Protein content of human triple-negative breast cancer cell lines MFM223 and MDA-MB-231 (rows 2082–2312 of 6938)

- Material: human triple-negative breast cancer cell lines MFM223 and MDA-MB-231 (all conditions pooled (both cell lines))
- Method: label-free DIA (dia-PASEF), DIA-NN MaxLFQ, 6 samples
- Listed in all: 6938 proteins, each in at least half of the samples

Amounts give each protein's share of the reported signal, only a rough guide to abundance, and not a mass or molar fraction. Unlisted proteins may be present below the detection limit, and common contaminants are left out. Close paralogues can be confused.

DNAJC1 (DnaJ homolog subfamily C member 1): 58 ppm; LAMTOR2 (Ragulator complex protein LAMTOR2): 58 ppm; NAXE (NAD(P)H-hydrate epimerase): 58 ppm; USP8 (Ubiquitin carboxyl-terminal hydrolase 8): 58 ppm; MFSD1 (Lysosomal dipeptide transporter MFSD1): 58 ppm; MRPS18B (Small ribosomal subunit protein mS40): 58 ppm; GOLGA2 (Golgin subfamily A member 2): 58 ppm; PPP4R1 (Serine/threonine-protein phosphatase 4 regulatory subunit 1): 58 ppm; CCAR1 (Cell division cycle and apoptosis regulator protein 1): 58 ppm; DDAH2 (Putative hydrolase DDAH2): 58 ppm.
POLR1D (DNA-directed RNA polymerases I and III subunit RPAC2): 58 ppm; NOL3 (Nucleolar protein 3): 58 ppm; RRP12 (RRP12-like protein): 58 ppm; SCFD1 (Sec1 family domain-containing protein 1): 58 ppm; UTP3 (Something about silencing protein 10): 58 ppm; MIEN1 (Migration and invasion enhancer 1): 58 ppm; TRMT5 (tRNA (guanine(37)-N(1))-methyltransferase): 58 ppm; SRA1 (Steroid receptor RNA activator 1): 58 ppm; TAF15 (TATA-binding protein-associated factor 2N): 58 ppm; PDCD11 (Protein RRP5 homolog): 58 ppm.
ITPK1 (Inositol-tetrakisphosphate 1-kinase): 58 ppm; AKR1A1 (Aldo-keto reductase family 1 member A1): 58 ppm; DPM1 (Dolichol-phosphate mannosyltransferase subunit 1): 58 ppm; UBTF (Nucleolar transcription factor 1): 58 ppm; DFFA (DNA fragmentation factor subunit alpha): 58 ppm; KYAT3 (Kynurenine--oxoglutarate transaminase 3): 58 ppm; MTA3 (Metastasis-associated protein MTA3): 58 ppm; HDAC2 (Histone deacetylase 2): 57 ppm; SCAMP3 (Secretory carrier-associated membrane protein 3): 57 ppm; TTC1 (Tetratricopeptide repeat protein 1): 57 ppm.
TRMT1L (tRNA (guanine(27)-N(2))-dimethyltransferase): 57 ppm; WDR36 (WD repeat-containing protein 36): 57 ppm; DNAJA3 (DnaJ homolog subfamily A member 3, mitochondrial): 57 ppm; PICALM (Phosphatidylinositol-binding clathrin assembly protein): 57 ppm; TSNAX (Translin-associated protein X): 57 ppm; FIGNL1 (Fidgetin-like protein 1): 57 ppm; LIG3 (DNA ligase 3): 57 ppm; MCCC2 (Methylcrotonoyl-CoA carboxylase beta chain, mitochondrial): 57 ppm; USP13 (Ubiquitin carboxyl-terminal hydrolase 13): 57 ppm; TOR1AIP2 (Torsin-1A-interacting protein 2): 57 ppm.
AUP1 (Lipid droplet-regulating VLDL assembly factor AUP1): 57 ppm; DDX10 (Probable ATP-dependent RNA helicase DDX10): 57 ppm; EMC1 (ER membrane protein complex subunit 1): 57 ppm; H3C1/H3-3A/H3-4/… (Histone H3.1): 57 ppm; ZNF446 (Zinc finger protein 446): 57 ppm, found in 5 of 6; TIMM13 (Mitochondrial import inner membrane translocase subunit Tim13): 57 ppm; MB (Myoglobin): 57 ppm; NECAP2 (Adaptin ear-binding coat-associated protein 2): 57 ppm; SLC25A22 (Mitochondrial glutamate carrier 1): 57 ppm; STX5 (Syntaxin-5): 57 ppm.
LRP10 (Low-density lipoprotein receptor-related protein 10): 57 ppm; POLR2A (DNA-directed RNA polymerase II subunit RPB1): 57 ppm; SAAL1 (Protein SAAL1): 57 ppm; GPX1 (Glutathione peroxidase 1): 57 ppm, found in 3 of 6; PLEKHF2 (Pleckstrin homology domain-containing family F member 2): 57 ppm; UBE4A (Ubiquitin conjugation factor E4 A): 57 ppm; RBIS (Ribosomal biogenesis factor): 57 ppm; DHX29 (ATP-dependent RNA helicase DHX29): 57 ppm; WDR70 (WD repeat-containing protein 70): 57 ppm; PLXNA1 (Plexin-A1): 56 ppm.
MTHFD2 (Bifunctional methylenetetrahydrofolate dehydrogenase/cyclohydrolase, mitochondrial): 56 ppm; EML4 (Echinoderm microtubule-associated protein-like 4): 56 ppm; KPNA1 (Importin subunit alpha-5): 56 ppm; CHAMP1 (Chromosome alignment-maintaining phosphoprotein 1): 56 ppm; PPP2R5E (Serine/threonine-protein phosphatase 2A 56 kDa regulatory subunit epsilon isoform): 56 ppm; GBA1 (Lysosomal acid glucosylceramidase): 56 ppm; PSMB3 (Proteasome subunit beta type-3): 56 ppm; PSMG2 (Proteasome assembly chaperone 2): 56 ppm; GMDS (GDP-mannose 4,6 dehydratase): 56 ppm; THOC6 (THO complex subunit 6): 56 ppm.
SLC30A1 (Proton-coupled zinc antiporter SLC30A1): 56 ppm; CBFB (Core-binding factor subunit beta): 56 ppm; MT-CYB (Cytochrome b): 56 ppm; CD46 (Membrane cofactor protein): 56 ppm; DYNLT3 (Dynein light chain Tctex-type 3): 56 ppm; COPS8 (COP9 signalosome complex subunit 8): 56 ppm; RPL10A (Large ribosomal subunit protein uL1): 56 ppm; HCCS (Holocytochrome c-type synthase): 56 ppm; GADD45GIP1 (Large ribosomal subunit protein mL64): 56 ppm; TAPBP (Tapasin): 56 ppm.
GSTZ1 (Maleylacetoacetate isomerase): 56 ppm; HERC5 (E3 ISG15--protein ligase HERC5): 56 ppm, found in 5 of 6; ZNF593 (Zinc finger protein 593): 56 ppm; PDCL3 (Phosducin-like protein 3): 56 ppm; MCRIP1 (Mapk-regulated corepressor-interacting protein 1): 56 ppm; TBC1D2 (TBC1 domain family member 2A): 56 ppm; LYPLA2 (Acyl-protein thioesterase 2): 56 ppm; TFIP11 (Tuftelin-interacting protein 11): 56 ppm; RASA1 (Ras GTPase-activating protein 1): 56 ppm; KIF16B (Kinesin-like protein KIF16B): 56 ppm.
PDLIM5 (PDZ and LIM domain protein 5): 56 ppm; SFT2D2 (Vesicle transport protein SFT2B): 56 ppm; SLC30A7 (Zinc transporter 7): 56 ppm; ALDH2 (Aldehyde dehydrogenase, mitochondrial): 55 ppm, found in 3 of 6; EPPK1 (Epiplakin): 55 ppm; POLR2C (DNA-directed RNA polymerase II subunit RPB3): 55 ppm; NAA35 (N-alpha-acetyltransferase 35, NatC auxiliary subunit): 55 ppm; ZNF185 (Zinc finger protein 185): 55 ppm; DTWD2 (tRNA-uridine aminocarboxypropyltransferase 2): 55 ppm; PPP1R3D (Protein phosphatase 1 regulatory subunit 3D): 55 ppm.
RDH14 (Retinol dehydrogenase 14): 55 ppm; DENND10 (DENN domain-containing protein 10): 55 ppm; ALDH6A1 (Methylmalonate-semialdehyde/malonate-semialdehyde dehydrogenase [acylating], mitochondrial): 55 ppm; DHCR24 (Delta(24)-sterol reductase): 55 ppm; HSPA4L (Heat shock 70 kDa protein 4L): 55 ppm; CARNMT1 (Carnosine N-methyltransferase): 55 ppm; LCMT1 (Leucine carboxyl methyltransferase 1): 55 ppm; NOL10 (Nucleolar protein 10): 55 ppm; PELO (Protein pelota homolog): 55 ppm; EXOSC5 (Exosome complex component RRP46): 55 ppm.
MRPL13 (Large ribosomal subunit protein uL13m): 55 ppm; THOC2 (THO complex subunit 2): 55 ppm; MAP7 (Ensconsin): 55 ppm; LANCL1 (Glutathione S-transferase LANCL1): 55 ppm; POLR1B (DNA-directed RNA polymerase I subunit RPA2): 55 ppm; FN3KRP (Ketosamine-3-kinase): 55 ppm; CLPX (ATP-dependent clpX-like chaperone, mitochondrial): 55 ppm; CMC2 (COX assembly mitochondrial protein 2 homolog): 55 ppm; NEK9 (Serine/threonine-protein kinase Nek9): 55 ppm; ARGLU1 (Arginine and glutamate-rich protein 1): 55 ppm.
NSDHL (Sterol-4-alpha-carboxylate 3-dehydrogenase, decarboxylating): 54 ppm; GTF2F1 (General transcription factor IIF subunit 1): 54 ppm; GPX4 (Phospholipid hydroperoxide glutathione peroxidase GPX4): 54 ppm; NKRF (NF-kappa-B-repressing factor): 54 ppm; FGFR2 (Fibroblast growth factor receptor 2): 54 ppm; WDR46 (WD repeat-containing protein 46): 54 ppm; RNF213 (E3 ubiquitin-protein ligase RNF213): 54 ppm; KNSTRN (Small kinetochore-associated protein): 54 ppm; KIF20A (Kinesin-like protein KIF20A): 54 ppm; ANKHD1 (Ankyrin repeat and KH domain-containing protein 1): 54 ppm.
TRAPPC12 (Trafficking protein particle complex subunit 12): 54 ppm; TCERG1 (Transcription elongation regulator 1): 54 ppm; CTBP2 (C-terminal-binding protein 2): 54 ppm; MFGE8 (Lactadherin): 54 ppm; TBC1D9B (TBC1 domain family member 9B): 54 ppm; AAMDC (Mth938 domain-containing protein): 54 ppm; RSRC2 (Arginine/serine-rich coiled-coil protein 2): 54 ppm; LIG1 (DNA ligase 1): 54 ppm; ARL1 (ADP-ribosylation factor-like protein 1): 54 ppm; PPFIBP1 (Liprin-beta-1): 54 ppm.
POLR1G (DNA-directed RNA polymerase I subunit RPA34): 54 ppm; ATXN10 (Ataxin-10): 54 ppm; MPDZ (Multiple PDZ domain protein): 54 ppm; NDUFA9 (NADH dehydrogenase [ubiquinone] 1 alpha subcomplex subunit 9, mitochondrial): 54 ppm; CLPP (ATP-dependent Clp protease proteolytic subunit, mitochondrial): 54 ppm; PRKRA (Interferon-inducible double-stranded RNA-dependent protein kinase activator A): 54 ppm; PPWD1 (Peptidylprolyl isomerase domain and WD repeat-containing protein 1): 53 ppm; NUP214 (Nuclear pore complex protein Nup214): 53 ppm; HDAC6 (Protein deacetylase HDAC6): 53 ppm; TBCD (Tubulin-specific chaperone D): 53 ppm.
CXorf38 (Uncharacterized protein CXorf38): 53 ppm; PSMB9 (Proteasome subunit beta type-9): 53 ppm; LTV1 (Protein LTV1 homolog): 53 ppm; PPP1R8 (Nuclear inhibitor of protein phosphatase 1): 53 ppm; HSDL2 (Hydroxysteroid dehydrogenase-like protein 2): 53 ppm, found in 3 of 6; LIMS1 (LIM and senescent cell antigen-like-containing domain protein 1): 53 ppm; SMAD5 (Mothers against decapentaplegic homolog 5): 53 ppm; ZW10 (Centromere/kinetochore protein zw10 homolog): 53 ppm; TCEAL4 (Transcription elongation factor A protein-like 4): 53 ppm; AGFG1 (Arf-GAP domain and FG repeat-containing protein 1): 53 ppm.
VPS16 (Vacuolar protein sorting-associated protein 16 homolog): 53 ppm; SPPL2A (Signal peptide peptidase-like 2A): 53 ppm; GUK1 (Guanylate kinase): 53 ppm; VPS36 (Vacuolar protein-sorting-associated protein 36): 53 ppm; VPS28 (Vacuolar protein sorting-associated protein 28 homolog): 53 ppm; ECT2 (Protein ECT2): 53 ppm; PHC2 (Polyhomeotic-like protein 2): 53 ppm; NLN (Neurolysin, mitochondrial): 53 ppm; WDR75 (WD repeat-containing protein 75): 53 ppm; CEBPZ (CCAAT/enhancer-binding protein zeta): 53 ppm.
BCAS1 (Breast carcinoma-amplified sequence 1): 53 ppm, found in 3 of 6; MRPL41 (Large ribosomal subunit protein mL41): 53 ppm; NUP160 (Nuclear pore complex protein Nup160): 53 ppm; SMARCA4 (SWI/SNF-related matrix-associated actin-dependent regulator of chromatin subfamily A member 4): 53 ppm; ARHGAP17 (Rho GTPase-activating protein 17): 53 ppm; NIPSNAP3A (Protein NipSnap homolog 3A): 53 ppm; TRIM3 (Tripartite motif-containing protein 3): 53 ppm; NTPCR (Cancer-related nucleoside-triphosphatase): 53 ppm; TIMP3 (Metalloproteinase inhibitor 3): 53 ppm; NCAPH (Condensin complex subunit 2): 53 ppm.
GTF3C1 (General transcription factor 3C polypeptide 1): 53 ppm; MRPS28 (Small ribosomal subunit protein bS1m): 52 ppm; EWSR1 (RNA-binding protein EWS): 52 ppm; TCEAL3 (Transcription elongation factor A protein-like 3): 52 ppm; MT-ATP8 (ATP synthase F(0) complex subunit 8): 52 ppm; PCM1 (Pericentriolar material 1 protein): 52 ppm; PTK2 (Focal adhesion kinase 1): 52 ppm; CFAP20 (Cilia- and flagella-associated protein 20): 52 ppm; SEL1L (Protein sel-1 homolog 1): 52 ppm; PPIP5K2 (Inositol hexakisphosphate and diphosphoinositol-pentakisphosphate kinase 2): 52 ppm.
RBPMS (RNA-binding protein with multiple splicing): 52 ppm; UTP6 (U3 small nucleolar RNA-associated protein 6 homolog): 52 ppm; ANTXR2 (Anthrax toxin receptor 2): 52 ppm, found in 5 of 6; BRK1 (Protein BRICK1): 52 ppm; CAB39L (Calcium-binding protein 39-like): 52 ppm; DAZAP1 (DAZ-associated protein 1): 52 ppm; GRIPAP1 (GRIP1-associated protein 1): 52 ppm; UBLCP1 (Ubiquitin-like domain-containing CTD phosphatase 1): 52 ppm; SLC27A4 (Long-chain fatty acid transport protein 4): 52 ppm; USP47 (Ubiquitin carboxyl-terminal hydrolase 47): 52 ppm.
NCBP1 (Nuclear cap-binding protein subunit 1): 52 ppm; ALDH1B1 (Aldehyde dehydrogenase X, mitochondrial): 52 ppm; UTP20 (Small subunit processome component 20 homolog): 52 ppm; CRYZ (Quinone oxidoreductase): 52 ppm; CTSC (Dipeptidyl peptidase 1): 52 ppm; RFC3 (Replication factor C subunit 3): 51 ppm; WFS1 (Wolframin): 51 ppm; HEXB (Beta-hexosaminidase subunit beta): 51 ppm; CENPF (Centromere protein F): 51 ppm; MTR (Methionine synthase): 51 ppm.
PEF1 (Peflin): 51 ppm; DAGLB (Diacylglycerol lipase-beta): 51 ppm; GOLPH3L (Golgi phosphoprotein 3-like): 51 ppm; GRB10 (Growth factor receptor-bound protein 10): 51 ppm; PATL1 (Protein PAT1 homolog 1): 51 ppm; CIAO1 (Probable cytosolic iron-sulfur protein assembly protein CIAO1): 51 ppm; TRMT6 (tRNA (adenine(58)-N(1))-methyltransferase non-catalytic subunit TRM6): 51 ppm; PUM2 (Pumilio homolog 2): 51 ppm; IRF2BP1 (Interferon regulatory factor 2-binding protein 1): 51 ppm; PIP4K2A (Phosphatidylinositol 5-phosphate 4-kinase type-2 alpha): 51 ppm.
AGR3 (Anterior gradient protein 3): 51 ppm, found in 3 of 6; SPATS2L (SPATS2-like protein): 51 ppm; KIDINS220 (Kinase D-interacting substrate of 220 kDa): 51 ppm; DHX36 (ATP-dependent DNA/RNA helicase DHX36): 51 ppm; TBK1 (Serine/threonine-protein kinase TBK1): 51 ppm; RANBP9 (Ran-binding protein 9): 51 ppm; FAM114A2 (Protein FAM114A2): 51 ppm; BDH1 (D-beta-hydroxybutyrate dehydrogenase, mitochondrial): 51 ppm; FHOD1 (FH1/FH2 domain-containing protein 1): 51 ppm; SFXN1 (Sideroflexin-1): 51 ppm.
CSNK1G3 (Casein kinase I isoform gamma-3): 51 ppm.